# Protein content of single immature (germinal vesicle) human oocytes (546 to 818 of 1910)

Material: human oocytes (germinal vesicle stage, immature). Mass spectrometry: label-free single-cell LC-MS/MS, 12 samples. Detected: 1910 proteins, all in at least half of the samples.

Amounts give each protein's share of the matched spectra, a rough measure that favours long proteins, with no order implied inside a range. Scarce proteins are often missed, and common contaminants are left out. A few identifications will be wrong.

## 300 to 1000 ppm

| Gene | Accession | Description |
| --- | --- | --- |
| ABCD3 | P28288 | ATP-binding cassette sub-family D member 3 |
| ABHD14B | Q96IU4 | Putative protein-lysine deacylase ABHD14B |
| ACOT13 | Q9NPJ3 | Acyl-coenzyme A thioesterase 13 |
| ACSL1 | P33121 | Long-chain-fatty-acid--CoA ligase 1 |
| ACTR2 | P61160 | Actin-related protein 2 |
| ADH5 | P11766 | Alcohol dehydrogenase class-3 |
| AHSA1 | O95433 | Activator of 90 kDa heat shock protein ATPase homolog 1 |
| AK1 | P00568 | Adenylate kinase isoenzyme 1 |
| ALDH1A2 | O94788 | Retinal dehydrogenase 2 |
| AMACR | Q9UHK6 | Alpha-methylacyl-CoA racemase |
| AMPD2 | Q01433 | AMP deaminase 2 |
| AP2B1 | P63010 | AP-2 complex subunit beta |
| AP3D1 | O14617 | AP-3 complex subunit delta-1 |
| ARF5 | P84085 | ADP-ribosylation factor 5 |
| ARL3 | P36405 | ADP-ribosylation factor-like protein 3 |
| ARPC3 | O15145 | Actin-related protein 2/3 complex subunit 3 |
| ATP5F1C | P36542 | ATP synthase F(1) complex subunit gamma, mitochondrial |
| ATP6V0D1 | P61421 | V-type proton ATPase subunit d 1 |
| ATP6V1E1 | P36543 | V-type proton ATPase subunit E 1 |
| ATRN | O75882 | Attractin |
| BAG6 | P46379 | Large proline-rich protein BAG6 |
| BDH2 | Q9BUT1 | Dehydrogenase/reductase SDR family member 6 |
| BSCL2 | Q96G97 | Seipin |
| BUB3 | O43684 | Mitotic checkpoint protein BUB3 |
| C1QBP | Q07021 | Complement component 1 Q subcomponent-binding protein, mitochondrial |
| CACYBP | Q9HB71 | Calcyclin-binding protein |
| CALM1 | P0DP23 | Calmodulin-1 |
| CALU | O43852 | Calumenin |
| CAPN2 | P17655 | Calpain-2 catalytic subunit |
| CAPZA1 | P52907 | F-actin-capping protein subunit alpha-1 |
| CARS1 | P49589 | Cysteine--tRNA ligase, cytoplasmic |
| CDC37 | Q16543 | Hsp90 co-chaperone Cdc37 |
| CDC42 | P60953 | Cell division control protein 42 homolog |
| CIAPIN1 | Q6FI81 | Anamorsin |
| CISD1 | Q9NZ45 | CDGSH iron-sulfur domain-containing protein 1 |
| CISD2 | Q8N5K1 | CDGSH iron-sulfur domain-containing protein 2 |
| CLTA | P09496 | Clathrin light chain A |
| CMPK1 | P30085 | UMP-CMP kinase |
| COPS3 | Q9UNS2 | COP9 signalosome complex subunit 3 |
| COPS7B | Q9H9Q2 | COP9 signalosome complex subunit 7b |
| COX4I1 | P13073 | Cytochrome c oxidase subunit 4 isoform 1, mitochondrial |
| COX5A | P20674 | Cytochrome c oxidase subunit 5A, mitochondrial |
| COX5B | P10606 | Cytochrome c oxidase subunit 5B, mitochondrial |
| CP | P00450 | Ceruloplasmin |
| CSTB | P04080 | Cystatin-B |
| CUL3 | Q13618 | Cullin-3 |
| CYB5B | O43169 | Cytochrome b5 type B |
| CYC1 | P08574 | Cytochrome c1, heme protein, mitochondrial |
| CYP20A1 | Q6UW02 | Cytochrome P450 20A1 |
| DCTN2 | Q13561 | Dynactin subunit 2 |
| DCTPP1 | Q9H773 | dCTP pyrophosphatase 1 |
| DECR1 | Q16698 | 2,4-dienoyl-CoA reductase [(3E)-enoyl-CoA-producing], mitochondrial |
| DHX30 | Q7L2E3 | ATP-dependent RNA helicase DHX30 |
| DHX58 | Q96C10 | ATP-dependent RNA helicase DHX58 |
| DIABLO | Q9NR28 | Diablo IAP-binding mitochondrial protein |
| DNAJA2 | O60884 | DnaJ homolog subfamily A member 2 |
| DNAJA3 | Q96EY1 | DnaJ homolog subfamily A member 3, mitochondrial |
| DNAJA4 | Q8WW22 | DnaJ homolog subfamily A member 4 |
| DNAJB6 | O75190 | DnaJ homolog subfamily B member 6 |
| DNAJC10 | Q8IXB1 | DnaJ homolog subfamily C member 10 |
| DNM2 | P50570 | Dynamin-2 |
| DPEP1 | P16444 | Dipeptidase 1 |
| DYNLL1 | P63167 | Dynein light chain 1, cytoplasmic |
| ECHDC1 | Q9NTX5 | Ethylmalonyl-CoA decarboxylase |
| ECI1 | P42126 | Enoyl-CoA delta isomerase 1, mitochondrial |
| EIF1AX | P47813 | Eukaryotic translation initiation factor 1A, X-chromosomal |
| EIF2A | Q9BY44 | Eukaryotic translation initiation factor 2A |
| EIF3J | O75822 | Eukaryotic translation initiation factor 3 subunit J |
| EIF4A2 | Q14240 | Eukaryotic initiation factor 4A-II |
| EIF4G1 | Q04637 | Eukaryotic translation initiation factor 4 gamma 1 |
| EIF5 | P55010 | Eukaryotic translation initiation factor 5 |
| EPRS1 | P07814 | Bifunctional glutamate/proline--tRNA ligase |
| ERO1B | Q86YB8 | ERO1-like protein beta |
| FBXO2 | Q9UK22 | F-box only protein 2 |
| FBXO22 | Q8NEZ5 | F-box only protein 22 |
| FBXW12 | Q6X9E4 | F-box/WD repeat-containing protein 12 |
| FHIT | P49789 | Bis(5'-adenosyl)-triphosphatase |
| FKBP2 | P26885 | Peptidyl-prolyl cis-trans isomerase FKBP2 |
| FKBP3 | Q00688 | Peptidyl-prolyl cis-trans isomerase FKBP3 |
| FUCA1 | P04066 | Tissue alpha-L-fucosidase |
| GABARAPL2 | P60520 | Gamma-aminobutyric acid receptor-associated protein-like 2 |
| GALK1 | P51570 | Galactokinase |
| GCDH | Q92947 | Glutaryl-CoA dehydrogenase, mitochondrial |
| GCLC | P48506 | Glutamate--cysteine ligase catalytic subunit |
| GET3 | O43681 | ATPase GET3 |
| GLB1 | P16278 | Beta-galactosidase |
| GLG1 | Q92896 | Golgi apparatus protein 1 |
| GM2A | P17900 | Ganglioside GM2 activator |
| GMDS | O60547 | GDP-mannose 4,6 dehydratase |
| GNPDA1 | P46926 | Glucosamine-6-phosphate deaminase 1 |
| GPD2 | P43304 | Glycerol-3-phosphate dehydrogenase, mitochondrial |
| GRSF1 | Q12849 | G-rich sequence factor 1 |
| GSPT1 | P15170 | Eukaryotic peptide chain release factor GTP-binding subunit ERF3A |
| GTSF1 | Q8WW33 | Gametocyte-specific factor 1 |
| H1-8 | Q8IZA3 | Histone H1.8 |
| H2BC5 | P58876 | Histone H2B type 1-D |
| H4C1 | P62805 | Histone H4 |
| HACD3 | Q9P035 | Very-long-chain (3R)-3-hydroxyacyl-CoA dehydratase 3 |
| HBS1L | Q9Y450 | HBS1-like protein |
| HDDC2 | Q7Z4H3 | 5'-deoxynucleotidase HDDC2 |
| HEXB | P07686 | Beta-hexosaminidase subunit beta |
| HINT2 | Q9BX68 | Adenosine 5'-monophosphoramidase HINT2 |
| HMGCL | P35914 | Hydroxymethylglutaryl-CoA lyase, mitochondrial |
| HSPA2 | P54652 | Heat shock-related 70 kDa protein 2 |
| HSPBP1 | Q9NZL4 | Hsp70-binding protein 1 |
| IARS1 | P41252 | Isoleucine--tRNA ligase, cytoplasmic |
| INPP1 | P49441 | Inositol polyphosphate 1-phosphatase |
| ISOC1 | Q96CN7 | Isochorismatase domain-containing protein 1 |
| ISOC2 | Q96AB3 | Isochorismatase domain-containing protein 2 |
| IVD | P26440 | Isovaleryl-CoA dehydrogenase, mitochondrial |
| JMJD7 | P0C870 | Bifunctional peptidase and (3S)-lysyl hydroxylase JMJD7 |
| JPT2 | Q9H910 | Jupiter microtubule associated homolog 2 |
| KARS1 | Q15046 | Lysine--tRNA ligase |
| KPNA6 | O60684 | Importin subunit alpha-7 |
| LAMP1 | P11279 | Lysosome-associated membrane glycoprotein 1 |
| LARS1 | Q9P2J5 | Leucine--tRNA ligase, cytoplasmic |
| LETM1 | O95202 | Mitochondrial proton/calcium exchanger protein |
| LNPK | Q9C0E8 | Endoplasmic reticulum junction formation protein lunapark |
| LRG1 | P02750 | Leucine-rich alpha-2-glycoprotein |
| LSM2 | Q9Y333 | U6 snRNA-associated Sm-like protein LSm2 |
| LSM4 | Q9Y4Z0 | U6 snRNA-associated Sm-like protein LSm4 |
| LSM6 | P62312 | U6 snRNA-associated Sm-like protein LSm6 |
| LYPLA1 | O75608 | Acyl-protein thioesterase 1 |
| MANF | P55145 | Mesencephalic astrocyte-derived neurotrophic factor |
| MAP2K2 | P36507 | Dual specificity mitogen-activated protein kinase kinase 2 |
| MESD | Q14696 | LRP chaperone MESD |
| MGMT | P16455 | Methylated-DNA--protein-cysteine methyltransferase |
| MLEC | Q14165 | Malectin |
| MTCH1 | Q9NZJ7 | Mitochondrial carrier homolog 1 |
| MTMR14 | Q8NCE2 | Phosphatidylinositol-3,5-bisphosphate 3-phosphatase MTMR14 |
| MYDGF | Q969H8 | Myeloid-derived growth factor |
| MYL12A | P19105 | Myosin regulatory light chain 12A |
| MYL6 | P60660 | Myosin light polypeptide 6 |
| NAP1L1 | P55209 | Nucleosome assembly protein 1-like 1 |
| NARS1 | O43776 | Asparagine--tRNA ligase, cytoplasmic |
| NAXE | Q8NCW5 | NAD(P)H-hydrate epimerase |
| NCK2 | O43639 | Cytoplasmic protein NCK2 |
| NCLN | Q969V3 | BOS complex subunit NCLN |
| NDUFA9 | Q16795 | NADH dehydrogenase [ubiquinone] 1 alpha subcomplex subunit 9, mitochondrial |
| NDUFV1 | P49821 | NADH dehydrogenase [ubiquinone] flavoprotein 1, mitochondrial |
| NENF | Q9UMX5 | Neudesin |
| NFS1 | Q9Y697 | Cysteine desulfurase |
| NIPSNAP1 | Q9BPW8 | Protein NipSnap homolog 1 |
| NTAN1 | Q96AB6 | Protein N-terminal asparagine amidohydrolase |
| NUDCD3 | Q8IVD9 | NudC domain-containing protein 3 |
| NUTF2 | P61970 | Nuclear transport factor 2 |
| ORM2 | P19652 | Alpha-1-acid glycoprotein 2 |
| OS9 | Q13438 | Protein OS-9 |
| OSBP | P22059 | Oxysterol-binding protein 1 |
| OSTF1 | Q92882 | Osteoclast-stimulating factor 1 |
| OXSR1 | O95747 | Serine/threonine-protein kinase OSR1 |
| OXT | P01178 | Oxytocin-neurophysin 1 |
| PAFAH1B3 | Q15102 | Platelet-activating factor acetylhydrolase IB subunit alpha1 |
| PAICS | P22234 | Bifunctional phosphoribosylaminoimidazole carboxylase/phosphoribosylaminoimidazole succinocarboxamide synthetase |
| PAIP1 | Q9H074 | Polyadenylate-binding protein-interacting protein 1 |
| PARL | Q9H300 | Presenilin-associated rhomboid-like protein, mitochondrial |
| PBXIP1 | Q96AQ6 | Pre-B-cell leukemia transcription factor-interacting protein 1 |
| PDHX | O00330 | Pyruvate dehydrogenase protein X component, mitochondrial |
| PDLIM2 | Q96JY6 | PDZ and LIM domain protein 2 |
| PDXK | O00764 | Pyridoxal kinase |
| PGAM1 | P18669 | Phosphoglycerate mutase 1 |
| PGLS | O95336 | 6-phosphogluconolactonase |
| PGM3 | O95394 | Phosphoacetylglucosamine mutase |
| PGRMC2 | O15173 | Membrane-associated progesterone receptor component 2 |
| PIN1 | Q13526 | Peptidyl-prolyl cis-trans isomerase NIMA-interacting 1 |
| POLDIP2 | Q9Y2S7 | Polymerase delta-interacting protein 2 |
| POR | P16435 | NADPH--cytochrome P450 reductase |
| PPCS | Q9HAB8 | Phosphopantothenate--cysteine ligase |
| PPIF | P30405 | Peptidyl-prolyl cis-trans isomerase F, mitochondrial |
| PPP1R7 | Q15435 | Protein phosphatase 1 regulatory subunit 7 |
| PPP2CA | P67775 | Serine/threonine-protein phosphatase 2A catalytic subunit alpha isoform |
| PPP5C | P53041 | Serine/threonine-protein phosphatase 5 |
| PREB | Q9HCU5 | Guanine nucleotide-exchange factor SEC12 |
| PRKAR1A | P10644 | cAMP-dependent protein kinase type I-alpha regulatory subunit |
| PRPSAP1 | Q14558 | Phosphoribosyl pyrophosphate synthase-associated protein 1 |
| PSMA1 | P25786 | Proteasome subunit alpha type-1 |
| PSMA3 | P25788 | Proteasome subunit alpha type-3 |
| PSMA4 | P25789 | Proteasome subunit alpha type-4 |
| PSMA5 | P28066 | Proteasome subunit alpha type-5 |
| PSMA6 | P60900 | Proteasome subunit alpha type-6 |
| PSMA7 | O14818 | Proteasome subunit alpha type-7 |
| PSMB1 | P20618 | Proteasome subunit beta type-1 |
| PSMB5 | P28074 | Proteasome subunit beta type-5 |
| PSMC1 | P62191 | 26S proteasome regulatory subunit 4 |
| PSMD14 | O00487 | 26S proteasome non-ATPase regulatory subunit 14 |
| PSMD4 | P55036 | 26S proteasome non-ATPase regulatory subunit 4 |
| PSMD7 | P51665 | 26S proteasome non-ATPase regulatory subunit 7 |
| PSMD8 | P48556 | 26S proteasome non-ATPase regulatory subunit 8 |
| PTGES3 | Q15185 | Prostaglandin E synthase 3 |
| PTK2 | Q05397 | Focal adhesion kinase 1 |
| PTRHD1 | Q6GMV3 | Putative peptidyl-tRNA hydrolase PTRHD1 |
| RAB21 | Q9UL25 | Ras-related protein Rab-21 |
| RAB27A | P51159 | Ras-related protein Rab-27A |
| RAB4B | P61018 | Ras-related protein Rab-4B |
| RAB8A | P61006 | Ras-related protein Rab-8A |
| RAD23B | P54727 | UV excision repair protein RAD23 homolog B |
| RAP1B | P61224 | Ras-related protein Rap-1b |
| RARS1 | P54136 | Arginine--tRNA ligase, cytoplasmic |
| RARS2 | Q5T160 | Probable arginine--tRNA ligase, mitochondrial |
| RASA1 | P20936 | Ras GTPase-activating protein 1 |
| RBBP4 | Q09028 | Histone-binding protein RBBP4 |
| RBPMS2 | Q6ZRY4 | RNA-binding protein with multiple splicing 2 |
| RPA1 | P27694 | Replication protein A 70 kDa DNA-binding subunit |
| RPL10A | P62906 | Large ribosomal subunit protein uL1 |
| RPL12 | P30050 | Large ribosomal subunit protein uL11 |
| RPL15 | P61313 | Large ribosomal subunit protein eL15 |
| RPL17 | P18621 | Large ribosomal subunit protein uL22 |
| RPL18 | Q07020 | Large ribosomal subunit protein eL18 |
| RPL3 | P39023 | Large ribosomal subunit protein uL3 |
| RPL7 | P18124 | Large ribosomal subunit protein uL30 |
| RPL7A | P62424 | Large ribosomal subunit protein eL8 |
| RPLP2 | P05387 | Large ribosomal subunit protein P2 |
| RPS11 | P62280 | Small ribosomal subunit protein uS17 |
| RPS19 | P39019 | Small ribosomal subunit protein eS19 |
| RPS2 | P15880 | Small ribosomal subunit protein uS5 |
| RPS7 | P62081 | Small ribosomal subunit protein eS7 |
| RPS8 | P62241 | Small ribosomal subunit protein eS8 |
| RRAGC | Q9HB90 | Ras-related GTP-binding protein C |
| RTCA | O00442 | RNA 3'-terminal phosphate cyclase |
| RTN4 | Q9NQC3 | Reticulon-4 |
| RTRAF | Q9Y224 | RNA transcription, translation and transport factor protein |
| SCARB2 | Q14108 | Lysosome membrane protein 2 |
| SCP2 | P22307 | Sterol carrier protein 2 |
| SDF2L1 | Q9HCN8 | Stromal cell-derived factor 2-like protein 1 |
| SEC22B | O75396 | Vesicle-trafficking protein SEC22b |
| SERPINE2 | P07093 | Glia-derived nexin |
| SERPING1 | P05155 | Plasma protease C1 inhibitor |
| SH3GLB1 | Q9Y371 | Endophilin-B1 |
| SH3KBP1 | Q96B97 | SH3 domain-containing kinase-binding protein 1 |
| SHTN1 | A0MZ66 | Shootin-1 |
| SIL1 | Q9H173 | Nucleotide exchange factor SIL1 |
| SKP1 | P63208 | S-phase kinase-associated protein 1 |
| SLC25A11 | Q02978 | Mitochondrial 2-oxoglutarate/malate carrier protein |
| SLC25A13 | Q9UJS0 | Electrogenic aspartate/glutamate antiporter SLC25A13, mitochondrial |
| SLC25A15 | Q9Y619 | Mitochondrial ornithine transporter 1 |
| SLC25A4 | P12235 | ADP/ATP translocase 1 |
| SLC3A2 | P08195 | Amino acid transporter heavy chain SLC3A2 |
| SND1 | Q7KZF4 | Staphylococcal nuclease domain-containing protein 1 |
| SNX12 | Q9UMY4 | Sorting nexin-12 |
| SNX5 | Q9Y5X3 | Sorting nexin-5 |
| ST13P4 | Q8IZP2 | Putative protein FAM10A4 |
| ST13P5 | Q8NFI4 | Putative protein FAM10A5 |
| STRAP | Q9Y3F4 | Serine-threonine kinase receptor-associated protein |
| STUB1 | Q9UNE7 | E3 ubiquitin-protein ligase CHIP |
| SUCLG1 | P53597 | Succinate--CoA ligase [ADP/GDP-forming] subunit alpha, mitochondrial |
| SYAP1 | Q96A49 | Synapse-associated protein 1 |
| SYNCRIP | O60506 | Heterogeneous nuclear ribonucleoprotein Q |
| SYT2 | Q8N9I0 | Synaptotagmin-2 |
| SYVN1 | Q86TM6 | E3 ubiquitin-protein ligase synoviolin |
| TARS1 | P26639 | Threonine--tRNA ligase 1, cytoplasmic |
| TBCB | Q99426 | Tubulin-folding cofactor B |
| TMEM245 | Q9H330 | Transmembrane protein 245 |
| TNPO1 | Q92973 | Transportin-1 |
| TOMM40 | O96008 | Mitochondrial import receptor subunit TOM40 homolog |
| TPM1 | P09493 | Tropomyosin alpha-1 chain |
| TSG101 | Q99816 | Tumor susceptibility gene 101 protein |
| TUBA4A | P68366 | Tubulin alpha-4A chain |
| TUBB | P07437 | Tubulin beta chain |
| TUBG1 | P23258 | Tubulin gamma-1 chain |
| TXNL1 | O43396 | Thioredoxin-like protein 1 |
| UBE2N | P61088 | Ubiquitin-conjugating enzyme E2 N |
| UBE2V1 | Q13404 | Ubiquitin-conjugating enzyme E2 variant 1 |
| UBR4 | Q5T4S7 | E3 ubiquitin-protein ligase UBR4 |
| UFSP2 | Q9NUQ7 | Ufm1-specific protease 2 |
| UROD | P06132 | Uroporphyrinogen decarboxylase |
| VAPA | Q9P0L0 | Vesicle-associated membrane protein-associated protein A |
| VCL | P18206 | Vinculin |
| VPS26A | O75436 | Vacuolar protein sorting-associated protein 26A |
| VPS29 | Q9UBQ0 | Vacuolar protein sorting-associated protein 29 |
| VPS4A | Q9UN37 | Vacuolar protein sorting-associated protein 4A |
| YWHAB | P31946 | 14-3-3 protein beta/alpha |
| YWHAG | P61981 | 14-3-3 protein gamma |
| ZP1 | P60852 | Zona pellucida sperm-binding protein 1 |